**DPYSL5 (Dihydropyrimidinase-related protein 5) in Homo sapiens [Q9BPU6] (entries 1 to 233 of 466)**

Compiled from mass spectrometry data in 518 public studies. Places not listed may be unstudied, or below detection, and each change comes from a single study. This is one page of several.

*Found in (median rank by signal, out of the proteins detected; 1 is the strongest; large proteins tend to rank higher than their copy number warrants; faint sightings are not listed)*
• iPSC-derived cardioids	#4 of 4600 (1 study)
• differentiated SH-SY5Y cells	#5 of 1300 (1 study)
• midbrain organoids	#18 of 4400 (2 studies, 14 to 22)
• frontal lobe	#15 of 3000 (1 study)
• pluripotent stem cell-derived neurons	#22 of 4100 (1 study)
• hippocampal graft (Homo sapiens with Mus musculus)	#49 of 7600 (1 study)
• COR-L24 cells	#56 of 8500 (1 study)
• cortical organoids	#43 of 4800 (5 studies, 8 to 140)
• LGG275 astrocytoma cells	#46 of 5300 (1 study)
• gastric cancer cell lines	#59 of 7500 (1 study)
• cortical plate	#37 of 2600 (1 study)
• induced neurons	#60 of 5900 (5 studies, 39 to 430)
• MAST109 cells	#80 of 8700 (1 study)
• SW1463 cells	#82 of 8600 (1 study)
• cortical neurons	#55 of 2200 (1 study)
• subplate	#35 of 830 (1 study)
• SK-N-BE(2) cells (Homo sapiens with Human alphaherpesvirus 3)	#91 of 5600 (1 study)
• neurons	#95 of 5800 (1 study)
• KCNR cells	#120 of 8700 (1 study)
• cerebral organoids	#95 of 5400 (9 studies, middle half 73 to 220)
• HEK293T cells (Homo sapiens with Severe acute respiratory syndrome coronavirus 2)	#95 of 5200 (1 study)
• iPSC-derived dopaminergic neurons	#130 of 8800 (1 study)
• iPSC-derived neural cells	#130 of 8300 (1 study)
• iPSC-derived neural stem cells (Homo sapiens with Zika virus)	#57 of 1500 (1 study)
• double-positive cells	#110 of 5800 (1 study)
• premotor cortex	#92 of 3700 (1 study)
• iPSC-derived neurons	#130 of 6900 (5 studies, 24 to 650)
• cerebral cortex	#110 of 4600 (6 studies, 29 to 330)
• HGEK-16 gingival keratinocytes	#92 of 3100 (1 study)
• neural stem cell spheroids	#88 of 2600 (1 study)
• HGEK-16 gingival keratinocytes (Homo sapiens with Aggregatibacter aphrophilus)	#99 of 3300 (1 study)
• iPSC-derived neural stem cells	#67 of 1500 (1 study)
• iPSC-derived astrocytes	#140 of 6800 (3 studies, 100 to 2200)
• iPSC-derived neuronal cells	#160 of 7600 (1 study)
• Mast97 cells	#170 of 8700 (1 study)
• RH36 cells	#120 of 4300 (1 study)
• A549-ACE2 cells	#130 of 5100 (1 study)
• spinal cord	#54 of 820 (1 study)
• iPSC-derived cortical neurons	#140 of 5500 (2 studies, 45 to 240)
• HSMM-C3 cells	#120 of 4100 (1 study)
• A549-ACE2 cells (Homo sapiens with Severe acute respiratory syndrome coronavirus 2)	#140 of 5200 (1 study)
• iPSC-derived midbrain dopaminergic neurons	#170 of 6800 (2 studies, 140 to 190)
• SKOV3-IP1 cells	#160 of 6300 (1 study)
• iPSC-derived neural stem cells (Homo sapiens with Dengue virus)	#79 of 1500 (1 study)
• Panc 10.05 cells	#160 of 5500 (1 study)
• HGEK-16 gingival keratinocytes (Homo sapiens with Aggregatibacter actinomycetemcomitans)	#120 of 3300 (1 study)
• cerebellar white matter	#65 of 890 (1 study)
• A549 cells (Homo sapiens with Influenza B virus)	#160 of 5300 (1 study)
• HGEK-16 gingival keratinocytes (Homo sapiens with Aggregatibacter aphrophilus with Aggregatibacter actinomycetemcomitans)	#130 of 3300 (1 study)
• telencephalic organoids	#190 of 5900 (1 study)
• brain organoids (Homo sapiens with Oropouche virus)	#180 of 5200 (1 study)
• striatum	#71 of 840 (1 study)
• medulloblastoma tumor	#220 of 8300 (1 study)
• neural progenitor cells	#190 of 5700 (5 studies, 140 to 450)
• ventricular zone	#130 of 2600 (1 study)
• meninges	#120 of 2400 (1 study)
• neural stem cells	#230 of 8400 (2 studies, 210 to 250)
• differentiated neural progenitor cells	#200 of 5900 (1 study)
• entorhinal cortex	#180 of 4800 (1 study)
• SH-SY5Y cells	#220 of 7100 (16 studies, middle half 85 to 660)
• medulloblastoma	#230 of 7700 (2 studies, 210 to 260)
• dorsal subventricular zone	#82 of 770 (1 study)
• CA1 region of hippocampus	#220 of 5300 (1 study)
• mobilized peripheral blood CD34+ cells	#290 of 8300 (1 study)
• perirhinal cortex	#220 of 4900 (1 study)
• substantia nigra	#180 of 3200 (4 studies, 61 to 360)
• NCI-H2030 cells	#250 of 5600 (2 studies, 140 to 360)
• iPSC-derived astrocytes (Homo sapiens with JC polyomavirus)	#290 of 7600 (1 study)
• skeletal muscle organoids	#100 of 920 (1 study)
• olfactory bulb	#190 of 3000 (2 studies, 140 to 240)
• Expi293F cells	#200 of 3400 (1 study)
• ovarian tumor	#300 of 7300 (1 study)
• embryoid bodies	#300 of 7200 (1 study)
• hippocampus	#230 of 4100 (4 studies, 180 to 260)
• brain	#240 of 4300 (6 studies, 120 to 950)
• PeTa cells	#230 of 3700 (1 study)
• meningioma	#180 of 2100 (1 study)
• A673 cells	#320 of 5900 (2 studies, 200 to 440)
• AGS cells	#300 of 5300 (3 studies, 60 to 330)
• Huh7 xenograft tumor (Homo sapiens with Mus musculus)	#280 of 4400 (1 study)
• glioblastoma tumor	#240 of 3100 (1 study)
• SU-DIPGXIII cells	#220 of 2600 (1 study)
• Merkel cell carcinoma xenograft tumor (Homo sapiens with Mus musculus)	#460 of 11000 (1 study)
• white matter	#230 of 2600 (5 studies, 38 to 270)
• retina	#300 of 4100 (2 studies, 150 to 460)
• frontal cortex	#280 of 3500 (6 studies, 210 to 550)
• brainstem	#310 of 4000 (1 study)
• iPSC-derived myoblasts	#410 of 5700 (1 study)
• medulla oblongata	#300 of 2900 (1 study)
• dorsolateral prefrontal cortex	#300 of 2800 (1 study)
• cerebellum	#350 of 3700 (5 studies, 210 to 810)
• lateral ganglionic eminence	#160 of 770 (1 study)
• brainstem organoids	#340 of 3000 (1 study)
• RMG-1 cells	#320 of 2500 (1 study)
• medial ganglionic eminence	#180 of 760 (1 study)
• prefrontal cortex	#260 of 1600 (3 studies, 160 to 370)
• prostate cancer cells	#600 of 8400 (2 studies, 55 to 1100)
• WaGa cells (Homo sapiens with Merkel cell polyomavirus)	#420 of 4200 (1 study)
• glioblastoma	#360 of 2900 (6 studies, 26 to 1300)
• HPAC cells	#520 of 6100 (1 study)
• cultured cancer cells	#610 of 8300 (1 study)
• blastocyst	#510 of 5800 (1 study)
• amygdala	#280 of 1700 (1 study)
• IGROV1 cells	#490 of 5200 (1 study)
• lung adenocarcinoma cells	#530 of 5600 (3 studies, 290 to 3000)
• neuroblastoma cells	#370 of 2700 (2 studies, 120 to 620)
• cerebellar cortex	#250 of 1100 (2 studies, 70 to 430)
• Purkinje cells	#490 of 3400 (1 study)
• temporal lobe	#530 of 3800 (1 study)
• ES-2 cells	#620 of 4800 (1 study)
• MKL-1 cells (Homo sapiens with Merkel cell polyomavirus)	#560 of 3900 (1 study)
• paraganglioma	#530 of 3500 (1 study)
• HAP1 cells	#770 of 7000 (12 studies, middle half 490 to 910)
• iPSC-derived retinal pigment epithelium	#830 of 7600 (1 study)
• motor cortex	#530 of 3000 (1 study)
• OVSAHO cells	#700 of 5000 (1 study)
• SK-N-BE(2) cells	#810 of 6600 (2 studies, 80 to 1500)
• high-grade glioma	#620 of 3500 (2 studies, 580 to 660)
• fibroblasts	#720 of 4700 (2 studies, 680 to 760)
• parietal cortex	#650 of 3700 (1 study)
• SK-N-SH cells	#640 of 3300 (1 study)
• SK-N-SH cells (Homo sapiens with Japanese encephalitis virus)	#640 of 3200 (1 study)
• SiHa cells (Homo sapiens with Human papillomavirus type 16)	#710 of 3900 (1 study)
• SK-N-BE(2)-C cells	#780 of 4700 (1 study)
• differentiated neurons	#640 of 3200 (1 study)
• occipital cortex	#710 of 3800 (1 study)
• stem cell-derived islets	#810 of 4700 (1 study)
• iPSC-derived podocytes	#690 of 3400 (1 study)
• NIH:OVCAR-3 cells	#840 of 4900 (1 study)
• NB1 cells	#1100 of 8300 (2 studies, 680 to 1500)
• MD55A3 cells	#1000 of 7700 (1 study)
• temporal cortex	#830 of 4800 (2 studies, 690 to 970)
• retinal pigment epithelium	#1000 of 7100 (1 study)
• KYSE-270 cells	#1100 of 8300 (1 study)
• NLF cells	#740 of 3600 (1 study)
• SK-N-SH cells (Homo sapiens with West Nile virus)	#710 of 3200 (1 study)
• neural retina	#360 of 810 (1 study)
• patient-derived glioblastoma cells	#810 of 4100 (1 study)
• PC-3 cells	#1100 of 7500 (3 studies, 210 to 2500)
• LUHMES cells	#920 of 4700 (2 studies, 760 to 1100)
• iPSC-derived cardiac cells	#1200 of 6800 (1 study)
• NBL-S cells	#870 of 3900 (1 study)
• HD-MB03 cells	#920 of 4300 (2 studies, 120 to 1700)
• KURAMOCHI cells	#1000 of 5100 (1 study)
• SK-OV-3 cells	#1000 of 4800 (3 studies, 560 to 1100)
• middle temporal gyrus	#830 of 3200 (1 study)
• sperm	#1200 of 6800 (2 studies, 200 to 2300)
• QBI-293 cells	#1300 of 7000 (1 study)
• HEK293 cells	#1200 of 5900 (49 studies, middle half 620 to 1700)
• iPSC-derived midbrain progenitor cells	#1300 of 6700 (1 study)
• teratoma	#920 of 3400 (1 study)
• HEK293 Flp-In cells	#1400 of 8400 (1 study)
• sensorimotor cortex	#900 of 3200 (1 study)
• BE(2)-C cells	#1200 of 5400 (2 studies, 820 to 1500)
• N/TERT keratinocytes	#1100 of 4700 (1 study)
• MIA PaCa-2 cells	#1300 of 6100 (7 studies, 49 to 3800)
• umbilical vein endothelial cells	#1300 of 5500 (2 studies, 67 to 2500)
• left ventricle	#1300 of 5500 (2 studies, 880 to 1700)
• stem cell-derived cerebral organoids	#1300 of 5600 (1 study)
• HEK293A cells	#1200 of 4400 (1 study)
• 2-cell embryo	#1400 of 6100 (1 study)
• leukemic stem/progenitor cells	#1600 of 7800 (1 study)
• trigeminal ganglion	#850 of 2300 (1 study)
• germinal vesicle oocytes	#1400 of 6000 (1 study)
• HEK293T cells	#1300 of 5200 (43 studies, middle half 860 to 1900)
• IMR-32 cells	#1000 of 3200 (1 study)
• dentate gyrus	#1300 of 4900 (1 study)
• H9 embryonic stem cells	#1200 of 4600 (1 study)
• iPSC-derived skeletal muscle cells	#620 of 1200 (1 study)
• diffuse intrinsic pontine glioma cells	#940 of 2600 (1 study)
• SaOS-2 cells	#1400 of 5400 (2 studies, 820 to 1900)
• CaOV3 cells	#1400 of 5000 (1 study)
• NCI-H660 cells	#2000 of 9500 (1 study)
• chorionic villi	#810 of 1500 (1 study)
• SK-N-SH cells (Homo sapiens with Severe acute respiratory syndrome coronavirus 2)	#1400 of 4600 (1 study)
• T-REx-293 cells	#1800 of 7100 (2 studies, 1100 to 2400)
• embryonic stem cells	#1800 of 6900 (3 studies, 810 to 3600)
• 293T cells (Homo sapiens with Severe acute respiratory syndrome coronavirus 2)	#1900 of 7600 (1 study)
• Flp-In 293 cells	#1900 of 7700 (1 study)
• GSC456 glioblastoma stem cells	#1800 of 7000 (1 study)
• 293T cells	#1600 of 5400 (2 studies, 1300 to 2000)
• NT2-D1 cells	#1600 of 4800 (1 study)
• DAOY cells	#1900 of 7000 (1 study)
• HT-29 cells	#2200 of 9100 (3 studies, 690 to 2500)
• pancreatic duct-like organoids	#1700 of 5200 (2 studies, 1600 to 1800)
• colorectal tumor	#2400 of 10000 (1 study)
• aortic valve	#1500 of 3800 (1 study)
• JHOC-5 cells	#2000 of 6900 (2 studies, 1300 to 2700)
• Flp-In T-REx 293 cells	#2300 of 8300 (1 study)
• SK-MEL-28 cells	#2600 of 11000 (1 study)
• A375 cells	#2000 of 6000 (12 studies, middle half 630 to 2900)
• A549 cells (Homo sapiens with Influenza A virus)	#2400 of 8600 (3 studies, 220 to 4000)
• HK-2 cells (Homo sapiens with Severe acute respiratory syndrome coronavirus 2)	#1700 of 4300 (1 study)
• NT2 cells	#2100 of 6100 (2 studies, 1400 to 2700)
• foreskin fibroblasts	#2300 of 7200 (1 study)
• neuroepithelial stem cells	#1500 of 3200 (1 study)
• MNT-1 cells	#2100 of 5800 (2 studies, 2000 to 2100)
• SW480 cells	#2300 of 6900 (7 studies, 160 to 4200)
• A549 cells	#2400 of 7200 (15 studies, middle half 1600 to 3600)
• BT-549 cells	#2400 of 7500 (1 study)
• HCT116 cells	#2300 of 6700 (18 studies, middle half 750 to 3500)
• induced pluripotent stem cells	#2500 of 7700 (10 studies, middle half 1100 to 3500)
• ERα-CALUX cells	#2000 of 4700 (1 study)
• pheochromocytoma cells	#1800 of 3600 (1 study)
• tumor	#2400 of 6200 (1 study)
• pancreatic neuroendocrine neoplasm	#2600 of 7000 (1 study)
• BT-474 cells	#2800 of 8000 (2 studies, 1800 to 3900)
• mesenchymal stem cells	#2800 of 7500 (1 study)
• VCaP cells	#2600 of 6300 (2 studies, 2100 to 3100)
• kidney organoids	#2100 of 3800 (2 studies, 1900 to 2200)
• stem cell-derived cardiomyocyte aggregates	#2100 of 4000 (1 study)
• RD cells	#3000 of 7700 (2 studies, 77 to 5900)
• SU.86.86 cells	#3000 of 7900 (1 study)
• RKO cells	#2800 of 6500 (4 studies, 220 to 3700)
• MCF7 and T47D cells	#3000 of 7400 (1 study)
• mammary epithelial and breast cancer cell lines	#2300 of 4300 (1 study)
• renal proximal tubular epithelial cells	#2800 of 6400 (1 study)
• CHLA-266 cells	#1800 of 2700 (1 study)
• renal proximal tubular epithelial cells (Homo sapiens with BK polyomavirus)	#2800 of 6400 (1 study)
• OE19 cells	#2000 of 3200 (1 study)
• K029A cells	#2900 of 6600 (1 study)
• Huh7 cells (Homo sapiens with Severe acute respiratory syndrome coronavirus 2)	#3100 of 7600 (1 study)
• choroid plexus organoids	#2900 of 6300 (1 study)
• LNCaP AI cells	#3100 of 6700 (1 study)
• 22Rv1 cells	#2600 of 4700 (4 studies, 60 to 4000)
• H4 cells	#2700 of 5100 (1 study)
• CHME3 cells	#2400 of 3800 (1 study)
• microglia	#3300 of 7200 (1 study)
• A549-hACE2 cells (Homo sapiens with Severe acute respiratory syndrome coronavirus 2)	#3200 of 6700 (1 study)
• A549-hACE2 cells	#3200 of 6700 (1 study)
• LPS141 cells	#3300 of 6600 (1 study)
• GAMG cells	#3400 of 7000 (2 studies, 2700 to 4000)
• Ewing sarcoma xenograft tumors (Homo sapiens with Mus musculus)	#3000 of 5600 (1 study)